**PC O-33:9**

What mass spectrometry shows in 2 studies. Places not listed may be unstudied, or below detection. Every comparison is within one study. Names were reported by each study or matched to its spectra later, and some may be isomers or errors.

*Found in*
* HCT116 spheroids (Homo sapiens); 1 study
* HT-29 spheroids (Homo sapiens); 1 study
* lung (Mus musculus); 1 study

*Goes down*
* cerulenin (IC50, 48 h) vs control — human HCT 116 colorectal cancer spheroids — 1.6x (n=5)